Mannitol

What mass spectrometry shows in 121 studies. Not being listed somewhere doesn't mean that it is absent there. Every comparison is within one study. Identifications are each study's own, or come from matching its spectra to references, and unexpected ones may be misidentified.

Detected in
blood plasma (Homo sapiens): 18 studies
blood serum (Mus musculus): 8 studies
blood serum (Homo sapiens): 6 studies
heart (Mus musculus): 6 studies
feces (Homo sapiens): 4 studies
cerebrospinal fluid (Homo sapiens): 3 studies
urine (Homo sapiens): 3 studies
brain (Mus musculus): 3 studies
liver (Mus musculus): 3 studies
cultured cells (Escherichia coli): 2 studies
breast milk (Homo sapiens): 2 studies
liver (Homo sapiens): 2 studies
platelets (Homo sapiens): 2 studies
saliva (Homo sapiens): 2 studies
red blood cells (Homo sapiens): 2 studies
embryo (Hordeum vulgare): 2 studies
bone marrow-derived macrophages (Mus musculus): 2 studies
blood plasma (Mus musculus): 2 studies
cultured cells (Acinetobacter johnsonii): 1 study
cultured cells (Acinetobacter radioresistens): 1 study
whole animal (Aphaenogaster picea): 1 study
root (Arabidopsis thaliana): 1 study
cultured cells (Bacillus subtilis): 1 study
cultured cells (Beauveria bassiana): 1 study
blood serum (Bos indicus): 1 study
root (Brassica napus with Plasmodiophora brassicae): 1 study
leaf (Brassica nigra): 1 study
blood serum (Canis lupus familiaris): 1 study
milk (Capra hircus): 1 study
whole larvae (Centroptilum triangulifer): 1 study
embryo (Danio rerio): 1 study
larva (Duponchelia fovealis): 1 study
larva (Duponchelia fovealis with Beauveria bassiana): 1 study
scalp (Homo sapiens): 1 study
sputum (Homo sapiens): 1 study
HT-29 cells (Homo sapiens): 1 study
K562 cells (Homo sapiens): 1 study
jejunum lumen (Homo sapiens): 1 study
brain organoids (Homo sapiens): 1 study
BT-474 cells (Homo sapiens): 1 study
HEK293 cells (Homo sapiens): 1 study
blood (Homo sapiens): 1 study
HEK293T cells (Homo sapiens): 1 study
shoot (Hordeum vulgare): 1 study
seed (Lens culinaris): 1 study
liver (Macaca fascicularis): 1 study
hepatic portal vein serum (Macaca fascicularis): 1 study
pupa (Megachile rotundata): 1 study
brain (Mesocricetus auratus): 1 study
bone marrow (Mus musculus): 1 study
hindbrain (Mus musculus): 1 study
glioblastoma neurospheres (Mus musculus): 1 study
lung (Mus musculus): 1 study
blood serum (Mus musculus with Pseudomonas aeruginosa): 1 study
cecal contents (Mus musculus with Bacteroides thetaiotaomicron with Clostridium sporogenes with Escherichia coli): 1 study
cecal contents (Mus musculus with Bacteroides thetaiotaomicron with Clostridium sporogenes with Escherichia coli with Clostridioides difficile): 1 study
feces (Mus musculus with Citrobacter portucalensis): 1 study
skeletal muscle (Mus musculus): 1 study
kidney (Mus musculus): 1 study
feces (Mus musculus): 1 study
cerebrospinal fluid (Mus musculus): 1 study
spleen and lymph node CD8+ T cells (Mus musculus): 1 study
hippocampus (Mus musculus): 1 study
spleen (Mus musculus): 1 study
bone marrow-derived macrophages (Mus musculus with Escherichia coli): 1 study
colon (Mus musculus): 1 study
leaf (Nicotiana tabacum): 1 study
leaf (Nicotiana tabacum with Cucumber mosaic virus): 1 study
caryopsis (Oryza sativa): 1 study
whole plant (Oryza sativa): 1 study
leaf (Panicum maximum): 1 study
acorn (Quercus ilex): 1 study
leaf (Quercus ilex): 1 study
root (Quercus ilex): 1 study
cultured cells (Staphylococcus aureus): 1 study
cultured cells (Streptococcus gordonii): 1 study
cultured cells (Streptococcus mutans): 1 study
cultured cells (Streptococcus oralis): 1 study
feces (Sus scrofa with Escherichia coli): 1 study
blood plasma (Tamiasciurus hudsonicus): 1 study
root (Thesium chinense): 1 study
haustorium (Thesium chinense): 1 study
flag leaf (Triticum aestivum): 1 study
cultured cells (Trypanosoma brucei brucei): 1 study
seed (Vigna unguiculata): 1 study
wine (Vitis vinifera): 1 study
kernel (Zea mays): 1 study
dental plaque (microbial community with Homo sapiens): 1 study
feces (microbial community with Mus musculus): 1 study
cultured cells (microbial community): 1 study

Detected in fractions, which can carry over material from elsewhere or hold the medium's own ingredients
cultured cells, culture medium (Acinetobacter johnsonii): 1 study
cultured cells, culture medium (Acinetobacter radioresistens): 1 study
BeWo cells, culture medium (Homo sapiens): 1 study
breast milk, fat fraction (Homo sapiens): 1 study
breast milk, skim fraction (Homo sapiens): 1 study
reactor water, culture medium (microbial community): 1 study

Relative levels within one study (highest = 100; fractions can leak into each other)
Quercus ilex: acorn 100, root 54, leaf 17

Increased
necrotizing soft-tissue infection vs non-infected controls [human EDTA blood plasma]: 2.6-fold (n=24)
type 2 diabetes vs healthy control [fasting blood plasma of adult humans]: 2.1-fold (n=30)
yqgC sodA mutant vs wild type, both with 0.15 mM MnCl2 [Bacillus subtilis yqgC sodA double mutant cells grown in LB vs Bacillus subtilis CU1065 cells grown in LB]: 7-fold (n=3)
0.15 mM MnCl2 for 60 min vs untreated, yqgC sodA deletion [Bacillus subtilis CU1065 cells grown in LB]: 9.1-fold (n=3)
high temperature vs control temperature, 7 days [flag leaves of bread wheat cultivar Sonalika]: 1.7-fold (n=6)
1000 nM methotrexate (24 h) vs vehicle [human K562 cells]: 1.8-fold (n=10)
db/db vs WT, both exposed to room air [lungs of 10-week-old female db/db mice vs lungs of 10-week-old female WT C57BL/6J mice]: 1.8-fold (n=8)

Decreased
16 h fast vs fed, SIRT1 overexpression [serum of 15-month-old male mice]: 1.9-fold (n=7)
cultivar Kasalath (indica) vs cultivar Nipponbare (japonica) [mature seeds (caryopses) of rice]: 2.1-fold (n=4)
VISA mutant 2 vs parent strain MM66 [cells of Staphylococcus aureus hVISA strain MM66]: 10-fold (n=3)
VISA mutant 3 vs parent strain MM66 [cells of Staphylococcus aureus hVISA strain MM66]: 14-fold (n=3)
MIPS15 (1 µM, 5 h) vs DMSO [cultured bloodstream-form Trypanosoma brucei brucei strain 427 cells]: 1.6-fold (n=4)
5% D-tagatose vs no D-tagatose, both with 0.2% glucose [Streptococcus gordonii DL1 cells grown in chemically defined medium with 0.2% glucose]: 2.4-fold (n=4)
0.15 mM MnCl2 vs untreated [Bacillus subtilis sodA mutant cells grown in LB]: 1.9-fold (n=3)
0.15 mM MnCl2 vs untreated [Bacillus subtilis yqgC mutant cells grown in LB]: 3.4-fold (n=3)
0.15 mM MnCl2 for 60 min vs untreated, sodA deletion [Bacillus subtilis CU1065 cells grown in LB]: 3.2-fold (n=3)
0.15 mM MnCl2 for 60 min vs untreated, yqgC deletion [Bacillus subtilis CU1065 cells grown in LB]: 2.9-fold (n=3)
Citrobacter portucalensis mono-colonization vs germ-free [feces of adult male Swiss Webster mice]: 7.1-fold (n=8)
moderate hyperglycemia (intensive insulin) vs severe hyperglycemia (standard insulin) in streptozotocin diabetes [kidney cortex of male Sprague Dawley rats]: 2.6-fold (n=12)
methyl jasmonate vs mock-sprayed control [leaves of 4-week-old Brassica nigra plants]: 2.7-fold (n=10)
4 °C with agitation vs 22 °C with agitation, day 14 of storage [donated human platelet concentrates in plasma]: 2.4-fold (n=8)
4 °C without agitation vs 22 °C with agitation, day 14 of storage [donated human platelet concentrates in plasma]: 2.5-fold (n=8)

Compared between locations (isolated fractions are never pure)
leaf vs acorn [Quercus ilex]: 4-fold lower (n=3)
root vs leaf [Quercus ilex]: 2.7-fold higher (n=3)